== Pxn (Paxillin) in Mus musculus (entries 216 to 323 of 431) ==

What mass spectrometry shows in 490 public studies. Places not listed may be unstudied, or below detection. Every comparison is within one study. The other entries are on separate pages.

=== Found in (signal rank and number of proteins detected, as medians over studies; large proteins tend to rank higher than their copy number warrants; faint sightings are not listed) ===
• cortical GFP-negative cells [rank 2900 of 4700 (1 study)]
• pancreatic cancer organoids [rank 3100 of 5100 (1 study)]
• cortical neurons [rank 3200 of 5500 (3 studies, 2800 to 4500)]
• spinal cord stem cell cultures [rank 3100 of 4900 (1 study)]
• pancreatic epithelial cells [rank 3200 of 5400 (1 study)]
• neural stem cells [rank 3600 of 6500 (2 studies, 2700 to 4400)]
• pluripotent stem cells [rank 3700 of 7000 (1 study)]
• cerebellum [rank 3600 of 6600 (3 studies, 3200 to 4700)]
• retina [rank 3800 of 7300 (3 studies, 3700 to 3900)]
• large intestine [rank 3800 of 7300 (1 study)]
• thalamus [rank 4200 of 8800 (1 study)]
• Hepa 1-6 cells [rank 3500 of 6100 (2 studies, 3100 to 4000)]
• hepatoma cells [rank 4200 of 8600 (1 study)]
• spinal cord macrophages [rank 4200 of 8400 (1 study)]
• brain [rank 3700 of 6300 (8 studies, middle half 2600 to 4700)]
• intestinal epithelial cells [rank 4000 of 7300 (1 study)]
• cortical neurons (Mus musculus with West Nile virus) [rank 3400 of 4800 (1 study)]
• B16-F10 cells [rank 4200 of 7400 (1 study)]
• striatum [rank 4600 of 7800 (3 studies, 4300 to 4700)]
• γδT17 cells [rank 4200 of 6100 (1 study)]
• cerebral cortex [rank 4500 of 6800 (3 studies, 2900 to 5700)]
• hippocampus [rank 4700 of 7300 (3 studies, 4300 to 5000)]
• primary neurons [rank 6000 of 9200 (1 study)]

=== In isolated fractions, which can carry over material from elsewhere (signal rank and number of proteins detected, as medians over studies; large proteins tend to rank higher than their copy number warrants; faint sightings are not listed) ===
• lung, nuclear extract [rank 560 of 7400 (1 study)]
• brain endothelial cells, extracellular vesicles [rank 570 of 4900 (1 study)]
• kidney, nuclear extract [rank 810 of 7200 (1 study)]
• dermal microvascular endothelial cells, extracellular vesicles [rank 570 of 3300 (1 study)]
• bone marrow, cytoplasm [rank 1000 of 7300 (1 study)]
• liver, extracellular matrix [rank 770 of 2800 (1 study)]
• lung, extracellular vesicles [rank 950 of 3600 (1 study)]
• brain microvessels, microvascular fragments [rank 1600 of 9100 (1 study)]
• MH-S cells, extracellular vesicles [rank 1100 of 4300 (1 study)]
• small intestinal epithelial cells, cytosol [rank 1300 of 4900 (1 study)]
• bone marrow neutrophils, neutrophil extracellular traps [rank 1300 of 4600 (1 study)]
• liver, nuclear extract [rank 1700 of 6500 (1 study)]
• C2C12 cells, cytoplasm [rank 1900 of 6900 (1 study)]

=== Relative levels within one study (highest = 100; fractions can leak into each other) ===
• kidney 100, liver 58, brain 38
• thymus 100, lung 69, spleen 44
• cultured microglia 100, microglia 98, BV-2 cells 37
• kidney 100, liver 48, brain 23
• kidney 100, lung 74, liver 64, gonadal adipose tissue 62, down to brain 13
• sciatic nerve 100, dorsal root ganglion 37, paw skin 21, dorsal spinal cord 6
• fractions of neural stem cells: cytosol 100, whole 83, nucleus 27

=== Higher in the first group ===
• TLR9 ligand added vs none, in Rock1 knockout B cells stimulated with anti-IgM and anti-CD40, in splenic CD23+ B cells from mice, purified and stimulated in vitro: 1.3-fold (n=4)
• blastocyst vs full-grown oocyte, in blastocysts from C57BL/6J female x PWK/PhJ male mice, cultured in vitro from 8-cell embryos vs full-grown oocytes of C57BL/6J female mice: quantified only in Blastocyst (n=2)
• FOXK1 overexpression vs empty vector, both activated with CD3/CD28 for 24 h, in primary CD4+ T cells from mice transduced with a Foxk1 vector vs primary CD4+ T cells from mice transduced with an empty vector: 1.5-fold (n=4)
• lysolecithin lesion at 14 dpi vs no injection, in corpus callosum of mice: 1.5-fold (n=5)
• serum/LIF steady state vs 2iL ground state, in mouse E14Tg2a embryonic stem cells: quantified only in SL steady state (n=3)
• epiblast-like stem cells (72 h) vs 2iL ground state, in mouse E14Tg2a embryonic stem cells: quantified only in EpiLSC (n=3)
• 2iL to serum/LIF for 1 day vs 2iL, in mouse E14Tg2a embryonic stem cells: quantified only in SL day 1 (n=3)
• 2iL to serum/LIF for 3 days vs 2iL, in mouse E14Tg2a embryonic stem cells: quantified only in SL day 3 (n=3)
• 2iL to serum/LIF for 7 days vs 2iL, in mouse E14Tg2a embryonic stem cells: quantified only in SL day 7 (n=3)
• 50 nM rapamycin (40 h) vs DMSO in Ctu1 knockout cells, in mouse EPP2 pancreatic cancer cells with doxycycline-induced Cas9: 1.7-fold (n=5)
• day 4 neutrophils vs day 0 progenitors, control cells, in neutrophils differentiated from mouse Hoxb8 cells for 4 days vs mouse Hoxb8 cell-derived progenitors, before differentiation: 3.4-fold (n=3)
• high-fat diet-induced obesity vs chow-fed control, in inguinal white adipose tissue of adult male C57BL/6J mice: 2.3-fold (n=5)
• differentiated enterocyte-like state (Wnt inhibition with IWP-2) vs crypt-like state (Wnt stimulation with CHIR99021), in mini-gut organoids grown from mouse Lgr5+ intestinal stem cells in Matrigel: 2.2-fold (n=3)
• differentiated (Wnt inhibition, IWP-2) vs crypt-like (Wnt stimulation, CHIR99021), in mini-gut organoids grown in Matrigel from mouse Lgr5+ intestinal stem cells: 2.1-fold (n=3)
• Neisseria OMVs (50 µg/mL, 24 h) vs PBS, in mouse macrophages in culture: 1.5-fold (n=3)
• monocytic MDSC vs TAM, in purified monocytic myeloid-derived suppressor cells differentiated ex vivo from bone marrow of C57BL/6 mice vs ex vivo differentiated bone marrow-derived myeloid cells of C57BL/6 mice cultured in B16F0-MCSF conditioned medium: 13-fold (n=3)
• valinomycin with oleic acid vs valinomycin alone, in mouse NIH-3T3 fibroblasts: 2.1-fold (n=3)
• Pkp2 conditional knockout vs control, in right ventricle of mice: 1.6-fold (n=5)
• round spermatids vs late diplotene spermatocytes, in sorted male germ cells from mouse testis: 2.8-fold (n=3)
• NHWD870 (4 mg/kg, 3 weeks) vs untreated, in testis of six-week-old male C57 mice: 1.3-fold (n=3)

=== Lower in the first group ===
• activated vs naive, in primary B cells from mouse lymph nodes: 4.1-fold (n=3)
• anti-CD40 (40 h) vs naive, in B cells purified from lymph nodes of adult C57BL/6 mice: 1.5-fold (n=3)
• anti-CD40 + IL-4 (40 h) vs naive, in B cells purified from lymph nodes of adult C57BL/6 mice: 2-fold (n=3)
• anti-IgM + anti-CD40 + IL-4 (40 h) vs naive, in B cells purified from lymph nodes of adult C57BL/6 mice: 2.5-fold (n=3)
• anti-IgM + IL-4 (40 h) vs naive, in B cells purified from lymph nodes of adult C57BL/6 mice: 1.7-fold (n=3)
• leukemia with heterozygous mutant IL7R vs control pro/pre-B cells, in sorted CD45-intermediate B220-intermediate IgM-negative pro- and pre-B cell precursors from bone marrow of mice: 2-fold (n=3)
• CD3/CD28 activation for 24 h vs non-stimulated, empty vector, in primary CD4+ T cells from mice transduced with an empty vector: 1.6-fold (n=4)
• wild-type C. rodentium-attached cells (6 dpi) vs uninfected, in EpCAM+ colonic epithelial cells sorted from distal colon of C57BL/6 mice: 1.4-fold (n=3)
• CRM12 C. rodentium-attached cells (6 dpi) vs uninfected, in EpCAM+ colonic epithelial cells sorted from distal colon of C57BL/6 mice: 1.5-fold (n=3)
• CYLD-deficient vs wild-type, day 4 of reprogramming, in mouse embryonic fibroblasts and early iPSC colonies during reprogramming with Yamanaka factors: 1.9-fold (n=3)
• 96 h vs 0 h, in mouse embryonic stem cell-derived gastruloids: 1.8-fold (n=3)
• 48 h vs 0 h, in mouse embryonic stem cell-derived gastruloids: 2.4-fold (n=3)
• 120 h vs 0 h, in mouse embryonic stem cell-derived gastruloids: 1.7-fold (n=3)
• DEN-induced tumor vs saline-treated liver, in mitochondria isolated from liver of adult C3H/HeJ mice: 2.1-fold (n=8)
• bleomycin-induced fibrosis at day 28 vs healthy day 0, in lung tissue of mice: 1.6-fold (n=4)
• bleomycin vs saline, in Vcan heterozygous mice, in lung tissue of mice: 1.6-fold (n=3)
• bleomycin (21 days) vs PBS, in wild type, in lung of adult C57BL/6J mice: 1.3-fold (n=3)
• osmotic stress (sucrose 450 mosm/L, 24 h) vs control medium, both Bpgm knockdown, in mouse embryonic fibroblast (MEF) cells: 1.8-fold (n=5)
• APP NL-G-F knock-in vs wild type, 12 months old, in CD11b-positive microglia isolated from cerebrum of mice: 1.7-fold (n=3)
• cycloheximide vs control, in mouse NIH/3T3 fibroblasts: 1.6-fold (n=4)
• 24 h 2D culture of primary hepatocytes vs whole liver, in primary hepatocytes isolated from liver of adult male C57BL/6NTac mice and 2D-cultured vs liver of adult male C57BL/6NTac mice: 3.4-fold (n=8)
• IFN-γ and LPS (24 h) vs untreated, in mouse RAW264.7 macrophage cell line: 3.5-fold (n=3, technical repeats)
• IL-4 (48 h) vs untreated, in mouse RAW264.7 macrophage cell line: 5.9-fold (n=3, technical repeats)
• zygotene vs leptotene spermatocytes, in sorted male germ cells from mouse testis: 1.6-fold (n=3)

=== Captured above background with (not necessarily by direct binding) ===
• Myc-BirA*-TRIM9 deltaRING pull-down vs Myc-BirA* alone, in streptavidin pull-downs of biotinylated proteins from cultured mouse embryonic cortical neurons: 3.7-fold (n=2)
• Myc-BirA*-TRIM67 deltaRING pull-down vs Myc-BirA* alone, in streptavidin pull-downs of biotinylated proteins from cultured mouse embryonic cortical neurons: 3.4-fold (n=2)
• BirA*-Roquin-1 pull-down vs BirA* alone, in streptavidin pull-downs of BirA*-fusion proximity labeling in mouse embryonic fibroblasts (MEFs): 10-fold (n=4)
• BirA*-FAK proximity labelling vs BirA* control, in streptavidin pull-downs of biotinylated proteins from mouse im-PSC-C2 pancreatic fibroblasts: quantified only in FAK bait (n=3)
• BirA*-ILK proximity labelling vs BirA* control, in streptavidin pull-downs of biotinylated proteins from mouse im-PSC-C2 pancreatic fibroblasts: quantified only in ILK bait (n=3)
• BirA*-PINCH proximity labelling vs BirA* control, in streptavidin pull-downs of biotinylated proteins from mouse im-PSC-C2 pancreatic fibroblasts: quantified only in PINCH bait (n=3)
• BirA*-β-Pix proximity labelling vs BirA* control, in streptavidin pull-downs of biotinylated proteins from mouse im-PSC-C2 pancreatic fibroblasts: quantified only in β-Pix bait (n=3); this study has 3 more such comparisons

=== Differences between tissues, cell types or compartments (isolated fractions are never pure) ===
• isolated brain endothelial cells vs full brain tissue, in Mus musculus: 25-fold higher (n=4)
• cerebellum vs frontal cortex, in Mus musculus: 1.7-fold higher (n=8)
• dorsal spinal cord vs dorsal root ganglia, in Mus musculus: 5.2-fold lower (n=6)
• kidney vs brain, in Mus musculus: 2.6-fold higher (n=2)
• kidney vs brain, in Mus musculus: 4.2-fold higher (n=2)
• kidney vs liver, ZT4, in Mus musculus nuclear extract: 2.9-fold higher (n=3)
• kidney vs liver, ZT7, in Mus musculus nuclear extract: 2.9-fold higher (n=3)
• liver vs brain, in Mus musculus: 2-fold higher (n=2)
• lung vs liver, ZT7, in Mus musculus nuclear extract: 3-fold higher (n=3)
• lung vs liver, ZT10, in Mus musculus nuclear extract: 4.1-fold higher (n=3)
• mesangial cells vs endothelial cells, in Mus musculus: 1.8-fold lower (n=5)
• nucleus vs whole cell input, in mouse neural stem cells: 2.6-fold lower (n=4)
• nucleus vs cytosol, in mouse neural stem cells: 3.2-fold lower (n=4)
• TIS vs parental cell lysate, in Mus musculus T-cell blasts: 4-fold higher (n=3)